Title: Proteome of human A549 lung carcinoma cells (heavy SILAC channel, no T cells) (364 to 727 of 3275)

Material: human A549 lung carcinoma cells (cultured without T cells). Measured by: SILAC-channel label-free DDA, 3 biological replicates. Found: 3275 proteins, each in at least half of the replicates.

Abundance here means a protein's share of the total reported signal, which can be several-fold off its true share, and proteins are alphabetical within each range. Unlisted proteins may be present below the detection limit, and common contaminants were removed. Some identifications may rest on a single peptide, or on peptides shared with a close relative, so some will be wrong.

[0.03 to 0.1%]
* AK2 Adenylate kinase 2, mitochondrial [P54819]
* ALDH18A1 Delta-1-pyrroline-5-carboxylate synthase [P54886]
* AP2B1 AP-2 complex subunit beta [P63010]
* APEX1 DNA repair nuclease/redox regulator APEX1 [P27695]
* APMAP Adipocyte plasma membrane-associated protein [Q9HDC9]
* ARCN1 Coatomer subunit delta [P48444]
* ARHGDIA Rho GDP-dissociation inhibitor 1 [P52565]
* ATL3 Atlastin-3 [Q6DD88]
* ATP1A1 Sodium/potassium-transporting ATPase subunit alpha-1 [P05023]
* BANF1 Barrier-to-autointegration factor [O75531]
* CALD1 Caldesmon [Q05682]
* CAND1 Cullin-associated NEDD8-dissociated protein 1 [Q86VP6]
* CAPNS1 Calpain small subunit 1 [P04632]
* CAPRIN1 Caprin-1 [Q14444]
* CAPZB F-actin-capping protein subunit beta [P47756]
* CD59 CD59 glycoprotein [P13987]
* CDC42 Cell division control protein 42 homolog [P60953]
* CLIC1 Chloride intracellular channel protein 1 [O00299]
* CNBP CCHC-type zinc finger nucleic acid binding protein [P62633]
* CNPY2 Protein canopy homolog 2 [Q9Y2B0]
* COMT Catechol O-methyltransferase [P21964]
* COX4I1 Cytochrome c oxidase subunit 4 isoform 1, mitochondrial [P13073]
* CS Citrate synthase, mitochondrial [O75390]
* CYB5A Cytochrome b5 [P00167]
* CYC1 Cytochrome c1, heme protein, mitochondrial [P08574]
* DARS1 Aspartate--tRNA ligase, cytoplasmic [P14868]
* DBI Acyl-CoA-binding protein [P07108]
* DDX3X ATP-dependent RNA helicase DDX3X [O00571]
* DLST Dihydrolipoyllysine-residue succinyltransferase component of 2-oxoglutarate dehydrogenase complex, mitochondrial [P36957]
* EFTUD2 116 kDa U5 small nuclear ribonucleoprotein component [Q15029]
* EIF2S1 Eukaryotic translation initiation factor 2 subunit 1 [P05198]
* EIF3B Eukaryotic translation initiation factor 3 subunit B [P55884]
* EIF4H Eukaryotic translation initiation factor 4H [Q15056]
* EMD Emerin [P50402]
* ERH Enhancer of rudimentary homolog [P84090]
* ERP44 Endoplasmic reticulum resident protein 44 [Q9BS26]
* FABP5 Fatty acid-binding protein 5 [Q01469]
* FKBP1A Peptidyl-prolyl cis-trans isomerase FKBP1A [P62942]
* G3BP2 Ras GTPase-activating protein-binding protein 2 [Q9UN86]
* GLS Glutaminase kidney isoform, mitochondrial [O94925]
* GRHPR Glyoxylate reductase/hydroxypyruvate reductase [Q9UBQ7]
* GSTO1 Glutathione S-transferase omega-1 [P78417]
* HADHB Trifunctional enzyme subunit beta, mitochondrial [P55084]
* HNRNPR Heterogeneous nuclear ribonucleoprotein R [O43390]
* HNRNPUL1 Heterogeneous nuclear ribonucleoprotein U-like protein 1 [Q9BUJ2]
* HYOU1 Hypoxia up-regulated protein 1 [Q9Y4L1]
* IARS1 Isoleucine--tRNA ligase, cytoplasmic [P41252]
* IGF2BP1 Insulin-like growth factor 2 mRNA-binding protein 1 [Q9NZI8]
* IMPDH2 Inosine-5'-monophosphate dehydrogenase 2 [P12268]
* KHDRBS1 KH domain-containing, RNA-binding, signal transduction-associated protein 1 [Q07666]
* LACTB2 Endoribonuclease LACTB2 [Q53H82]
* LMAN2 Vesicular integral-membrane protein VIP36 [Q12907]
* LMNB2 Lamin-B2 [Q03252]
* LTA4H Leukotriene A-4 hydrolase [P09960]
* MACROH2A1 Core histone macro-H2A.1 [O75367]
* MAPRE1 Microtubule-associated protein RP/EB family member 1 [Q15691]
* MGST1 Microsomal glutathione S-transferase 1 [P10620]
* MISP Mitotic interactor and substrate of PLK1 [Q8IVT2]
* MPRIP Myosin phosphatase Rho-interacting protein [Q6WCQ1]
* MYH10 Myosin-10 [P35580]
* NAMPT Nicotinamide phosphoribosyltransferase [P43490]
* NAP1L4 Nucleosome assembly protein 1-like 4 [Q99733]
* NDUFS1 NADH-ubiquinone oxidoreductase 75 kDa subunit, mitochondrial [P28331]
* NDUFS3 NADH dehydrogenase [ubiquinone] iron-sulfur protein 3, mitochondrial [O75489]
* NSFL1C NSFL1 cofactor p47 [Q9UNZ2]
* PAICS Bifunctional phosphoribosylaminoimidazole carboxylase/phosphoribosylaminoimidazole succinocarboxamide synthetase [P22234]
* PARP1 Poly [ADP-ribose] polymerase 1 [P09874]
* PCBP2 Poly(rC)-binding protein 2 [Q15366]
* PDCD5 Programmed cell death protein 5 [O14737]
* PDCD6IP Programmed cell death 6-interacting protein [Q8WUM4]
* PLIN3 Perilipin-3 [O60664]
* PLS3 Plastin-3 [P13797]
* PPM1G Protein phosphatase 1G [O15355]
* PRDX4 Peroxiredoxin-4 [Q13162]
* PSMA5 Proteasome subunit alpha type-5 [P28066]
* PSMA6 Proteasome subunit alpha type-6 [P60900]
* PSMD1 26S proteasome non-ATPase regulatory subunit 1 [Q99460]
* PSMD11 26S proteasome non-ATPase regulatory subunit 11 [O00231]
* RAB11B Ras-related protein Rab-11B [Q15907]
* RAD23B UV excision repair protein RAD23 homolog B [P54727]
* RHOA Transforming protein RhoA [P61586]
* RPL11 Large ribosomal subunit protein uL5 [P62913]
* RPL13 Large ribosomal subunit protein eL13 [P26373]
* RPL17 Large ribosomal subunit protein uL22 [P18621]
* RPL22 Large ribosomal subunit protein eL22 [P35268]
* RPL26 Large ribosomal subunit protein uL24 [P61254]
* RPL28 Large ribosomal subunit protein eL28 [P46779]
* RPL30 Large ribosomal subunit protein eL30 [P62888]
* RPL31 Large ribosomal subunit protein eL31 [P62899]
* RPL9 Large ribosomal subunit protein uL6 [P32969]
* RPN2 Dolichyl-diphosphooligosaccharide--protein glycosyltransferase subunit 2 [P04844]
* RPS15A Small ribosomal subunit protein uS8 [P62244]
* RPS20 Small ribosomal subunit protein uS10 [P60866]
* RPS28 Small ribosomal subunit protein eS28 [P62857]
* RPS6 Small ribosomal subunit protein eS6 [P62753]
* RPS8 Small ribosomal subunit protein eS8 [P62241]
* RTCB RNA-splicing ligase RtcB homolog [Q9Y3I0]
* RUVBL1 RuvB-like 1 [Q9Y265]
* RUVBL2 RuvB-like 2 [Q9Y230]
* SDHA Succinate dehydrogenase [ubiquinone] flavoprotein subunit, mitochondrial [P31040]
* SEPTIN9 Septin-9 [Q9UHD8]
* SF3B1 Splicing factor 3B subunit 1 [O75533]
* SF3B2 Splicing factor 3B subunit 2 [Q13435]
* SF3B3 Splicing factor 3B subunit 3 [Q15393]
* SHMT2 Serine hydroxymethyltransferase, mitochondrial [P34897]
* SLC25A5 ADP/ATP translocase 2 [P05141]
* SLIRP SRA stem-loop-interacting RNA-binding protein, mitochondrial [Q9GZT3]
* SNRNP200 U5 small nuclear ribonucleoprotein 200 kDa helicase [O75643]
* SRSF2 Serine/arginine-rich splicing factor 2 [Q01130]
* SRSF6 Serine/arginine-rich splicing factor 6 [Q13247]
* SSBP1 Single-stranded DNA-binding protein, mitochondrial [Q04837]
* ST13/ST13P5/ST13P4 Hsc70-interacting protein [P50502]
* STAT1 Signal transducer and activator of transcription 1-alpha/beta [P42224]
* STOM Stomatin [P27105]
* STOML2 Stomatin-like protein 2, mitochondrial [Q9UJZ1]
* TAF15 TATA-binding protein-associated factor 2N [Q92804]
* TMED10 Transmembrane emp24 domain-containing protein 10 [P49755]
* TMED9 Transmembrane emp24 domain-containing protein 9 [Q9BVK6]
* TOMM70 Mitochondrial import receptor subunit TOM70 [O94826]
* TUBA4A Tubulin alpha-4A chain [P68366]
* UBA2 SUMO-activating enzyme subunit 2 [Q9UBT2]
* VASP Vasodilator-stimulated phosphoprotein [P50552]
* VPS35 Vacuolar protein sorting-associated protein 35 [Q96QK1]
* WARS1 Tryptophan--tRNA ligase, cytoplasmic [P23381]

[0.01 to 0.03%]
* ABCC1 Multidrug resistance-associated protein 1 [P33527]
* ACAA2 3-ketoacyl-CoA thiolase, mitochondrial [P42765]
* ACIN1 Apoptotic chromatin condensation inducer in the nucleus [Q9UKV3]
* ACTR2 Actin-related protein 2 [P61160]
* AHSA1 Activator of 90 kDa heat shock protein ATPase homolog 1 [O95433]
* AIMP1 Aminoacyl tRNA synthase complex-interacting multifunctional protein 1 [Q12904]
* AK3 GTP:AMP phosphotransferase AK3, mitochondrial [Q9UIJ7]
* AKR1D1 Aldo-keto reductase family 1 member D1 [P51857]
* ALCAM CD166 antigen [Q13740]
* ALDH1B1 Aldehyde dehydrogenase X, mitochondrial [P30837]
* ALYREF THO complex subunit 4 [Q86V81]
* ANP32B Acidic leucine-rich nuclear phosphoprotein 32 family member B [Q92688]
* ANXA11 Annexin A11 [P50995]
* ANXA3 Annexin A3 [P12429]
* ARPC2 Actin-related protein 2/3 complex subunit 2 [O15144]
* ATP2B1 Plasma membrane calcium-transporting ATPase 1 [P20020]
* ATP5F1C ATP synthase F(1) complex subunit gamma, mitochondrial [P36542]
* ATP5F1D ATP synthase F(1) complex subunit delta, mitochondrial [P30049]
* ATP5PF ATP synthase peripheral stalk subunit F6, mitochondrial [P18859]
* ATP5PO ATP synthase peripheral stalk subunit OSCP, mitochondrial [P48047]
* B4DLN1 Mitochondrial dicarboxylate carrier
* BTF3 Transcription factor BTF3 [P20290]
* BUB3 Mitotic checkpoint protein BUB3 [O43684]
* CACYBP Calcyclin-binding protein [Q9HB71]
* CAD Multifunctional protein CAD [P27708]
* CAPZA2 F-actin-capping protein subunit alpha-2 [P47755]
* CAT Catalase [P04040]
* CBX3 Chromobox protein homolog 3 [Q13185]
* CCAR2 Cell cycle and apoptosis regulator protein 2 [Q8N163]
* CHORDC1 Cysteine and histidine-rich domain-containing protein 1 [Q9UHD1]
* CISD1 CDGSH iron-sulfur domain-containing protein 1 [Q9NZ45]
* CLINT1 Clathrin interactor 1 [Q14677]
* COPA Coatomer subunit alpha [P53621]
* COPB2 Coatomer subunit beta' [P35606]
* COPG1 Coatomer subunit gamma-1 [Q9Y678]
* CORO1C Coronin-1C [Q9ULV4]
* COTL1 Coactosin-like protein [Q14019]
* COX17 Cytochrome c oxidase copper chaperone [Q14061]
* CRIP1 Cysteine-rich protein 1 [P50238]
* CSTB Cystatin-B [P04080]
* CTNND1 Catenin delta-1 [O60716]
* CTPS1 CTP synthase 1 [P17812]
* DBN1 Drebrin [Q16643]
* DCTN2 Dynactin subunit 2 [Q13561]
* DDB1 DNA damage-binding protein 1 [Q16531]
* DDOST Dolichyl-diphosphooligosaccharide--protein glycosyltransferase 48 kDa subunit [P39656]
* DDT/DDTL D-dopachrome decarboxylase [P30046]
* DDX1 ATP-dependent RNA helicase DDX1 [Q92499]
* DDX17 Probable ATP-dependent RNA helicase DDX17 [Q92841]
* DDX21 Nucleolar RNA helicase 2 [Q9NR30]
* DDX6 Probable ATP-dependent RNA helicase DDX6 [P26196]
* DECR1 2,4-dienoyl-CoA reductase [(3E)-enoyl-CoA-producing], mitochondrial [Q16698]
* DPYSL5 Dihydropyrimidinase-related protein 5 [Q9BPU6]
* ECHDC1 Ethylmalonyl-CoA decarboxylase [Q9NTX5]
* ECHS1 Enoyl-CoA hydratase, mitochondrial [P30084]
* ECI1 Enoyl-CoA delta isomerase 1, mitochondrial [P42126]
* EDF1 Endothelial differentiation-related factor 1 [O60869]
* EGFR Epidermal growth factor receptor [P00533]
* EHD1 EH domain-containing protein 1 [Q9H4M9]
* EIF2S2 Eukaryotic translation initiation factor 2 subunit 2 [P20042]
* EIF3C/EIF3CL Eukaryotic translation initiation factor 3 subunit C [Q99613]
* EIF3E Eukaryotic translation initiation factor 3 subunit E [P60228]
* EIF3F Eukaryotic translation initiation factor 3 subunit F [O00303]
* EIF3H Eukaryotic translation initiation factor 3 subunit H [O15372]
* EIF3I Eukaryotic translation initiation factor 3 subunit I [Q13347]
* EIF3L Eukaryotic translation initiation factor 3 subunit L [Q9Y262]
* EIF5B Eukaryotic translation initiation factor 5B [O60841]
* ELOC Elongin-C [Q15369]
* EPB41L1 Band 4.1-like protein 1 [Q9H4G0]
* ERGIC1 Endoplasmic reticulum-Golgi intermediate compartment protein 1 [Q969X5]
* FAM107B Protein FAM107B [Q9H098]
* FBL rRNA 2'-O-methyltransferase fibrillarin [P22087]
* FH Fumarate hydratase, mitochondrial [P07954]
* FSCN1 Fascin [Q16658]
* FUBP3 Far upstream element-binding protein 3 [Q96I24]
* GAA Lysosomal alpha-glucosidase [P10253]
* GATD3 Glutamine amidotransferase-like class 1 domain-containing protein 3, mitochondrial [P0DPI2]
* GCN1 Stalled ribosome sensor GCN1 [Q92616]
* GFPT1 Glutamine--fructose-6-phosphate aminotransferase [isomerizing] 1 [Q06210]
* GLG1 Golgi apparatus protein 1 [Q92896]
* GMPS GMP synthase [glutamine-hydrolyzing] [P49915]
* GNG12 Guanine nucleotide-binding protein G(I)/G(S)/G(O) subunit gamma-12 [Q9UBI6]
* GOLGB1 Golgin subfamily B member 1 [Q14789]
* GRPEL1 GrpE protein homolog 1, mitochondrial [Q9HAV7]
* GSTK1 Glutathione S-transferase kappa 1 [Q9Y2Q3]
* H2AC21 Histone H2A type 2-B [Q8IUE6]
* H2AZ2/H2AZ1 Histone H2A.V [Q71UI9]
* H2BC13/H2BC14/H2BC15/… Histone H2B type 1-L [Q99880]
* HIBADH 3-hydroxyisobutyrate dehydrogenase, mitochondrial [P31937]
* HLA-A HLA class I histocompatibility antigen, A alpha chain [P04439]
* HMGA1 High mobility group protein HMG-I/HMG-Y [P17096]
* HMGN1 Non-histone chromosomal protein HMG-14 [P05114]
* HNRNPA0 Heterogeneous nuclear ribonucleoprotein A0 [Q13151]
* HNRNPAB Heterogeneous nuclear ribonucleoprotein A/B [Q99729]
* HNRNPDL Heterogeneous nuclear ribonucleoprotein D-like [O14979]
* HNRNPH3 Heterogeneous nuclear ribonucleoprotein H3 [P31942]
* HUWE1 E3 ubiquitin-protein ligase HUWE1 [Q7Z6Z7]
* IARS2 Isoleucine--tRNA ligase, mitochondrial [Q9NSE4]
* IDH3B Isocitrate dehydrogenase [NAD] subunit beta, mitochondrial [O43837]
* IL18 Interleukin-18 [Q14116]
* IPO5 Importin-5 [O00410]
* IPO7 Importin-7 [O95373]
* ITGA3 Integrin alpha-3 [P26006]
* KARS1 Lysine--tRNA ligase [Q15046]
* LETM1 Mitochondrial proton/calcium exchanger protein [O95202]
* LGALS3 Galectin-3 [P17931]
* LMAN1 Protein ERGIC-53 [P49257]
* LONP1 Lon protease homolog, mitochondrial [P36776]
* LRRFIP1 Leucine-rich repeat flightless-interacting protein 1 [Q32MZ4]
* MARCKS Myristoylated alanine-rich C-kinase substrate [P29966]
* MARS1 Methionine--tRNA ligase, cytoplasmic [P56192]
* MAT2A S-adenosylmethionine synthase isoform type-2 [P31153]
* MCM3 DNA replication licensing factor MCM3 [P25205]
* MCM4 DNA replication licensing factor MCM4 [P33991]
* MYBBP1A Myb-binding protein 1A [Q9BQG0]
* NACA Nascent polypeptide-associated complex subunit alpha, muscle-specific form [E9PAV3]
* NANS N-acetylneuraminate-9-phosphate synthase [Q9NR45]
* NAP1L1 Nucleosome assembly protein 1-like 1 [P55209]
* NARS1 Asparagine--tRNA ligase, cytoplasmic [O43776]
* NASP Nuclear autoantigenic sperm protein [P49321]
* NDUFAB1 Acyl carrier protein, mitochondrial [O14561]
* NDUFB10 NADH dehydrogenase [ubiquinone] 1 beta subcomplex subunit 10 [O96000]
* NDUFS6 NADH dehydrogenase [ubiquinone] iron-sulfur protein 6, mitochondrial [O75380]
* NOLC1 Nucleolar and coiled-body phosphoprotein 1 [Q14978]
* NOP56 Nucleolar protein 56 [O00567]
* NOP58 Nucleolar protein 58 [Q9Y2X3]
* NPC2 NPC intracellular cholesterol transporter 2 [P61916]
* NSUN2 RNA cytosine C(5)-methyltransferase NSUN2 [Q08J23]
* NUCB2 Nucleobindin-2 [P80303]
* NUDC Nuclear migration protein nudC [Q9Y266]
* NUTF2 Nuclear transport factor 2 [P61970]
* OGDH 2-oxoglutarate dehydrogenase complex component E1 [Q02218]
* OTUB1 Ubiquitin thioesterase OTUB1 [Q96FW1]
* PAFAH1B3 Platelet-activating factor acetylhydrolase IB subunit alpha1 [Q15102]
* PCYOX1 Prenylcysteine oxidase 1 [Q9UHG3]
* PDAP1 28 kDa heat- and acid-stable phosphoprotein [Q13442]
* PDHB Pyruvate dehydrogenase E1 component subunit beta, mitochondrial [P11177]
* PDLIM5 PDZ and LIM domain protein 5 [Q96HC4]
* PEPD Xaa-Pro dipeptidase [P12955]
* PGRMC2 Membrane-associated progesterone receptor component 2 [O15173]
* PIK3C3 Phosphatidylinositol 3-kinase catalytic subunit type 3 [Q8NEB9]
* PNN Pinin [Q9H307]
* PON2 Serum paraoxonase/arylesterase 2 [Q15165]
* POR NADPH--cytochrome P450 reductase [P16435]
* PPA2 Inorganic pyrophosphatase 2, mitochondrial [Q9H2U2]
* PPL Periplakin [O60437]
* PPP1CA Serine/threonine-protein phosphatase PP1-alpha catalytic subunit [P62136]
* PRMT1 Protein arginine N-methyltransferase 1 [Q99873]
* PRPF19 Pre-mRNA-processing factor 19 [Q9UMS4]
* PSAT1 Phosphoserine aminotransferase [Q9Y617]
* PSMA3 Proteasome subunit alpha type-3 [P25788]
* PSMA7 Proteasome subunit alpha type-7 [O14818]
* PSMB2 Proteasome subunit beta type-2 [P49721]
* PSMB3 Proteasome subunit beta type-3 [P49720]
* PSMC1 26S proteasome regulatory subunit 4 [P62191]
* PSMC2 26S proteasome regulatory subunit 7 [P35998]
* PSMC3 26S proteasome regulatory subunit 6A [P17980]
* PSMC4 26S proteasome regulatory subunit 6B [P43686]
* PSMC5 26S proteasome regulatory subunit 8 [P62195]
* PSMC6 26S proteasome regulatory subunit 10B [P62333]
* PSPH Phosphoserine phosphatase [P78330]
* PTMS Parathymosin [P20962]
* PVR Poliovirus receptor [P15151]
* QARS1 Glutamine--tRNA ligase [P47897]
* RAB14 Ras-related protein Rab-14 [P61106]
* RAB2A Ras-related protein Rab-2A [P61019]
* RAB5C Ras-related protein Rab-5C [P51148]
* RAB6A Ras-related protein Rab-6A [P20340]
* RAB7A Ras-related protein Rab-7a [P51149]
* RANBP1 Ran-specific GTPase-activating protein [P43487]
* RARS1 Arginine--tRNA ligase, cytoplasmic [P54136]
* RBBP4 Histone-binding protein RBBP4 [Q09028]
* RBBP7 Histone-binding protein RBBP7 [Q16576]
* RBM14 RNA-binding protein 14 [Q96PK6]
* RBM3 RNA-binding protein 3 [P98179]
* REEP5 Receptor expression-enhancing protein 5 [Q00765]
* RNPEP Aminopeptidase B [Q9H4A4]
* RPL14 Large ribosomal subunit protein eL14 [P50914]
* RPL19 Large ribosomal subunit protein eL19 [P84098]
* RPL21 Large ribosomal subunit protein eL21 [P46778]
* RPL27A Large ribosomal subunit protein uL15 [P46776]
* RPL32 Large ribosomal subunit protein eL32 [P62910]
* RPL36 Large ribosomal subunit protein eL36 [Q9Y3U8]
* RPS10 Small ribosomal subunit protein eS10 [P46783]
* RPS13 Small ribosomal subunit protein uS15 [P62277]
* RPS15 Small ribosomal subunit protein uS19 [P62841]
* RPS16 Small ribosomal subunit protein uS9 [P62249]
* RPS27 Small ribosomal subunit protein eS27 [P42677]
* S100A13 Protein S100-A13 [Q99584]
* S100P Protein S100-P [P25815]
* SAE1 SUMO-activating enzyme subunit 1 [Q9UBE0]
* SCP2 Sterol carrier protein 2 [P22307]
* SEC23A Protein transport protein Sec23A [Q15436]
* SEC31A Protein transport protein Sec31A [O94979]
* SEPTIN2 Septin-2 [Q15019]
* SERPINH1 Serpin H1 [P50454]
* SF1 Splicing factor 1 [Q15637]
* SF3A1 Splicing factor 3A subunit 1 [Q15459]
* SF3A3 Splicing factor 3A subunit 3 [Q12874]
* SFXN1 Sideroflexin-1 [Q9H9B4]
* SLC12A2 Solute carrier family 12 member 2 [P55011]
* SLC1A5 Neutral amino acid transporter B(0) [Q15758]
* SLC33A1 Acetyl-coenzyme A transporter 1 [O00400]
* SMC1A Structural maintenance of chromosomes protein 1A [Q14683]
* SNRNP70 U1 small nuclear ribonucleoprotein 70 kDa [P08621]
* SNRPD2 Small nuclear ribonucleoprotein Sm D2 [P62316]
* SNU13 NHP2-like protein 1 [P55769]
* SOD2 Superoxide dismutase [Mn], mitochondrial [P04179]
* SPR Sepiapterin reductase [P35270]
* SQOR Sulfide:quinone oxidoreductase, mitochondrial [Q9Y6N5]
* SRRM2 Serine/arginine repetitive matrix protein 2 [Q9UQ35]
* SRSF7 Serine/arginine-rich splicing factor 7 [Q16629]
* SUCLG2 Succinate--CoA ligase [GDP-forming] subunit beta, mitochondrial [Q96I99]
* SUPT16H FACT complex subunit SPT16 [Q9Y5B9]
* TAF6 Transcription initiation factor TFIID subunit 6 [P49848]
* TBCA Tubulin-specific chaperone A [O75347]
* TCOF1 Treacle protein [Q13428]
* TFG Protein TFG [Q92734]
* TFRC Transferrin receptor protein 1 [P02786]
* THRAP3 Thyroid hormone receptor-associated protein 3 [Q9Y2W1]
* TIMM9 Mitochondrial import inner membrane translocase subunit Tim9 [Q9Y5J7]
* TJP1 Tight junction protein 1 [Q07157]
* TMOD3 Tropomodulin-3 [Q9NYL9]
* TMPO Lamina-associated polypeptide 2, isoform alpha [P42166]
* TNPO1 Transportin-1 [Q92973]
* TOR1AIP1 Torsin-1A-interacting protein 1 [Q5JTV8]
* TPD52 Tumor protein D52 [P55327]
* TPD52L2 Tumor protein D54 [O43399]
* TRA2B Transformer-2 protein homolog beta [P62995]
* TRIM4 E3 ubiquitin-protein ligase TRIM4 [Q9C037]
* U2AF2 Splicing factor U2AF 65 kDa subunit [P26368]
* UBAP2L Ubiquitin-associated protein 2-like [Q14157]
* UBQLN1 Ubiquilin-1 [Q9UMX0]
* UGGT1 UDP-glucose:glycoprotein glucosyltransferase 1 [Q9NYU2]
* UGP2 UTP--glucose-1-phosphate uridylyltransferase [Q16851]
* USO1 General vesicular transport factor p115 [O60763]
* VDAC3 Non-selective voltage-gated ion channel VDAC3 [Q9Y277]
* XPO1 Exportin-1 [O14980]
* XRN2 5'-3' exoribonuclease 2 [Q9H0D6]
* ZYX Zyxin [Q15942]